PA2504, Immunity protein Imm33 domain-containing protein in Pseudomonas aeruginosa

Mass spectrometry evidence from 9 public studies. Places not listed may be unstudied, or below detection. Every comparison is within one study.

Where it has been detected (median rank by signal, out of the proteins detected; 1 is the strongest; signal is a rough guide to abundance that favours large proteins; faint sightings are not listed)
* cultured cells	no. 1200 of 3300 (7 studies, 300 to 2000)
* cultured cells (Pseudomonas aeruginosa with Pseudomonas phage phiKZ)	no. 1600 of 3000 (2 studies, 1500 to 1700)

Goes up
* Pseudomonas aeruginosa clinical isolate LESB58 grown in cation-adjusted Mueller-Hinton broth | hydrogen peroxide (2 h) vs untreated 2 h control | 3.4x (n=4)
* Pseudomonas aeruginosa cultured in LB medium to early stationary phase | oxaborole-resistant mutant 10 vs wild type | 2.5x (n=4)
* Pseudomonas aeruginosa PAO1 cells | 10 µM D3 vs DMSO | 1.8x (n=4)